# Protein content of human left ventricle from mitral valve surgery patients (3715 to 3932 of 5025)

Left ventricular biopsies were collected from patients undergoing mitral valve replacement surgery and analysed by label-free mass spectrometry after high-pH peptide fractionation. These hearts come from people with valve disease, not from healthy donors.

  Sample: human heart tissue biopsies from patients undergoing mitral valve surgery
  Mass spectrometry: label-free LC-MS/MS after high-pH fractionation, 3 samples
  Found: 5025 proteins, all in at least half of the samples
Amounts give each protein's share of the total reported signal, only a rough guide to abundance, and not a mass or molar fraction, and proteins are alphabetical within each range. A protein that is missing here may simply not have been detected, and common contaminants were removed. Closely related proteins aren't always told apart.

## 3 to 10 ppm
Gene,Protein
ADCK1,AarF domain-containing protein kinase 1
ADGRE5,Adhesion G protein-coupled receptor E5
ADISSP,Adipose-secreted signaling protein
ADPRH,ADP-ribosylhydrolase ARH1
AFG2A,ATPase family gene 2 protein homolog A
AIFM2,Ferroptosis suppressor protein 1
ALCAM,CD166 antigen
ALG2,"Alpha-1,3/1,6-mannosyltransferase ALG2"
APOL1,Apolipoprotein L1
ARFGAP3,ADP-ribosylation factor GTPase-activating protein 3
ARHGEF2,Rho guanine nucleotide exchange factor 2
ATG16L1,Autophagy-related protein 16-1
ATG5,Autophagy protein 5
ATP13A1,Endoplasmic reticulum transmembrane helix translocase
ATP8A1,Phospholipid-transporting ATPase IA
ATXN10,Ataxin-10
AVEN,Cell death regulator Aven
BABAM1,BRISC and BRCA1-A complex member 1
BAG1,BCL2-associated athanogene
BBS2,BBSome complex member BBS2
BNIP3,BCL2/adenovirus E1B 19 kDa protein-interacting protein 3
BORCS6,BLOC-1-related complex subunit 6
BTN3A3,Butyrophilin subfamily 3 member A3
CACNB2,Voltage-dependent L-type calcium channel subunit beta-2
CASKIN2,Caskin-2
CASP1,Caspase-1
CBX5,Chromobox protein homolog 5
CCN5,CCN family member 5
CD5L,CD5 antigen-like
CD99L2,CD99 molecule-like 2
CDC34,Ubiquitin-conjugating enzyme E2 R1
CDKN1B,Cyclin-dependent kinase inhibitor 1B
CEP170,Centrosomal protein of 170 kDa
CHMP7,Charged multivesicular body protein 7
CIAO1,Probable cytosolic iron-sulfur protein assembly protein CIAO1
CLCN7,H(+)/Cl(-) exchange transporter 7
CLIP2,CAP-Gly domain-containing linker protein 2
CNPY4,Protein canopy homolog 4
COG4,component of oligomeric golgi complex 4
COG5,Conserved oligomeric Golgi complex subunit 5
COG7,Conserved oligomeric Golgi complex subunit 7
COX18,COX18 cytochrome C oxidase assembly factor
CPNE5,Copine-5
CPNE8,Copine-8
CTBP2,C-terminal-binding protein 2
CXADR,Coxsackievirus and adenovirus receptor
DAB2,Disabled homolog 2
DAP,Death-associated protein 1
DCAF7,DDB1- and CUL4-associated factor 7
DDX19B,ATP-dependent RNA helicase DDX19B
DENND10,DENN domain-containing protein 10
DIP2A,Disco-interacting protein 2 homolog A
DNAJB5,"DnaJ (Hsp40) homolog, subfamily B, member 5"
DNAJC5,DnaJ homolog subfamily C member 5
DNASE2,Deoxyribonuclease-2-alpha
DTNB,Dystrobrevin beta
EFL1,Elongation factor-like GTPase 1
EI24,Etoposide-induced protein 2.4 homolog
ELMO1,Engulfment and cell motility protein 1
ELMOD2,ELMO domain-containing protein 2
ELN,elastin
EPS8,Epidermal growth factor receptor kinase substrate 8
ERAP2,Endoplasmic reticulum aminopeptidase 2
ERBIN,Erbin
F10,Coagulation factor X
FADD,FAS-associated death domain protein
FAM213B,"family with sequence similarity 213, member B"
FAM98C,Protein FAM98C
FASTKD5,"FAST kinase domain-containing protein 5, mitochondrial"
FBXO22,F-box only protein 22
FHL3,Four and a half LIM domains protein 3
FRMD8,FERM domain-containing protein 8
FSTL1,Follistatin-related protein 1
FUCA1,Tissue alpha-L-fucosidase
FYTTD1,UAP56-interacting factor
GAS7,Growth arrest-specific protein 7
GBP4,Guanylate-binding protein 4
GCA,Grancalcin
GCC2,GRIP and coiled-coil domain-containing protein 2
GEMIN5,Gem-associated protein 5
GID8,Glucose-induced degradation protein 8 homolog
GIPC1,PDZ domain-containing protein GIPC1
GOPC,Golgi-associated PDZ and coiled-coil motif-containing protein
GOSR1,Golgi SNAP receptor complex member 1
GSTM4,Glutathione S-transferase Mu 4
HABP4,Intracellular hyaluronan-binding protein 4
HOMER2,Homer protein homolog 2
HSPA13,Heat shock 70 kDa protein 13
ILKAP,Integrin-linked kinase-associated serine/threonine phosphatase 2C
INPP4A,"inositol polyphosphate-4-phosphatase, type I, 107kDa"
INPP5J,"Phosphatidylinositol 4,5-bisphosphate 5-phosphatase A"
IPO9,Importin-9
ISLR,Immunoglobulin superfamily containing leucine-rich repeat protein
ITGA3,Integrin alpha-3
ITGA8,Integrin alpha-8
JAM2,Junctional adhesion molecule B
JAM3,Junctional adhesion molecule C
KIF13B,Kinesin-like protein KIF13B
KIF16B,Kinesin-like protein KIF16B
LAMA1,Laminin subunit alpha-1
LMAN2L,VIP36-like protein
LPCAT4,Lysophospholipid acyltransferase LPCAT4
LSM1,U6 snRNA-associated Sm-like protein LSm1
LZTFL1,Leucine zipper transcription factor-like protein 1
MARK2,Serine/threonine-protein kinase MARK2
MEAK7,MTOR-associated protein MEAK7
MIOS,GATOR2 complex protein MIOS
MLST8,Target of rapamycin complex subunit LST8
MME,Neprilysin
MRPL52,Large ribosomal subunit protein mL52
MVK,mevalonate kinase
MZT2B/MZT2A,Mitotic-spindle organizing protein 2B
NAA35,"N-alpha-acetyltransferase 35, NatC auxiliary subunit"
NISCH,Nischarin
NPY,Pro-neuropeptide Y
NSMCE1,Non-structural maintenance of chromosomes element 1 homolog
NUDT15,Nucleotide triphosphate diphosphatase NUDT15
PAXX,Protein PAXX
PBLD,Phenazine biosynthesis-like domain-containing protein
PDE4DIP,Myomegalin
PDIA5,Protein disulfide-isomerase A5
PDLIM4,PDZ and LIM domain protein 4
PEX11B,Peroxisomal membrane protein 11B
PEX14,Peroxisomal membrane protein PEX14
PF4/PF4V1,Platelet factor 4
PHLDB2,Pleckstrin homology-like domain family B member 2
PHYHD1,Phytanoyl-CoA dioxygenase domain-containing protein 1
PIGS,GPI-anchor transamidase component PIGS
PIK3C3,Phosphatidylinositol 3-kinase catalytic subunit type 3
PIN4,Peptidyl-prolyl cis-trans isomerase NIMA-interacting 4
PKN1,Serine/threonine-protein kinase N1
PLA2G2A,"Phospholipase A2, membrane associated"
PLCB3,"1-phosphatidylinositol 4,5-bisphosphate phosphodiesterase beta-3"
PLCG2,"1-phosphatidylinositol 4,5-bisphosphate phosphodiesterase gamma-2"
PLEKHA6,Pleckstrin homology domain-containing family A member 6
PLOD3,Multifunctional procollagen lysine hydroxylase and glycosyltransferase LH3
PLRG1,Pleiotropic regulator 1
PLXND1,Plexin-D1
POLR2C,DNA-directed RNA polymerase II subunit RPB3
POLR2E,"DNA-directed RNA polymerases I, II, and III subunit RPABC1"
POLR2I,DNA-directed RNA polymerase II subunit RPB9
PPFIA1,Liprin-alpha-1
PPP1R1C,Protein phosphatase 1 regulatory subunit 1C
PPP1R3D,Protein phosphatase 1 regulatory subunit 3D
PPP1R8,Nuclear inhibitor of protein phosphatase 1
PSMB10,Proteasome subunit beta type-10
PTPMT1,Phosphatidylglycerophosphatase and protein-tyrosine phosphatase 1
PUS1,Pseudouridylate synthase 1 homolog
PYCR2,Pyrroline-5-carboxylate reductase 2
RAB22A,Ras-related protein Rab-22A
RAB33B,Ras-related protein Rab-33B
RAB4B,Ras-related protein Rab-4B
RAI14,Ankycorbin
RARRES2,Retinoic acid receptor responder protein 2
RBM26,RNA binding motif protein 26
RCC2,Protein RCC2
RCN2,Reticulocalbin-2
RCN3,Reticulocalbin-3
RNASE3,Eosinophil cationic protein
RNASET2,Ribonuclease T2
RNF31,E3 ubiquitin-protein ligase RNF31
RPS10,Small ribosomal subunit protein eS10
RRM1,Ribonucleoside-diphosphate reductase large subunit
SAMD4A,Protein Smaug homolog 1
SAT2,Thialysine N-epsilon-acetyltransferase
SEC24A,Protein transport protein Sec24A
SEC63,Translocation protein SEC63 homolog
SELENOM,Selenoprotein M
SEPSECS,O-phosphoseryl-tRNA(Sec) selenium transferase
SERF2,Small EDRK-rich factor 2
SF3B4,Splicing factor 3B subunit 4
SH3D19,SH3 domain containing 19
SIN3A,Paired amphipathic helix protein Sin3a
SLFN5,Schlafen family member 5
SMAD4,Mothers against decapentaplegic homolog 4
SMPD1,Sphingomyelin phosphodiesterase
SNX4,Sorting nexin-4
SRRM1,Serine/arginine repetitive matrix protein 1
SRSF9,Serine/arginine-rich splicing factor 9
STAB1,Stabilin-1
STAM2,Signal transducing adapter molecule 2
STK10,Serine/threonine-protein kinase 10
STK38,Serine/threonine-protein kinase 38
STX17,Syntaxin-17
SUMF2,Inactive C-alpha-formylglycine-generating enzyme 2
SYNJ1,synaptojanin 1
TAOK3,Serine/threonine-protein kinase TAO3
TBC1D5,TBC1 domain family member 5
TBL2,Transducin beta-like protein 2
TEFM,"Transcription elongation factor, mitochondrial"
THBD,Thrombomodulin
THBS3,Thrombospondin-3
TMEM177,Transmembrane protein 177
TOMM34,Mitochondrial import receptor subunit TOM34
TOR1B,Torsin-1B
TP53BP1,TP53-binding protein 1
TRAFD1,TRAF-type zinc finger domain-containing protein 1
TRIM21,E3 ubiquitin-protein ligase TRIM21
TRIO,Triple functional domain protein
TRMU,tRNA 5-methylaminomethyl-2-thiouridylate methyltransferase
TSPO,Translocator protein
TTC19,"Tetratricopeptide repeat protein 19, mitochondrial"
UBA7,Ubiquitin-like modifier-activating enzyme 7
UBE3C,Ubiquitin-protein ligase E3C
UBFD1,Ubiquitin domain-containing protein UBFD1
UBLCP1,Ubiquitin-like domain-containing CTD phosphatase 1
UNC13D,Protein unc-13 homolog D
URM1,ubiquitin related modifier 1
USP19,Ubiquitin carboxyl-terminal hydrolase 19
VPS37B,Vacuolar protein sorting-associated protein 37B
VPS39,Vam6/Vps39-like protein
VPS41,Vacuolar protein sorting-associated protein 41 homolog
VPS50,Syndetin
WASHC3,WASH complex subunit 3
YTHDF2,YTH domain-containing family protein 2
ZFAND1,AN1-type zinc finger protein 1
ZNF326,DBIRD complex subunit ZNF326
ZZEF1,Zinc finger ZZ-type and EF-hand domain-containing protein 1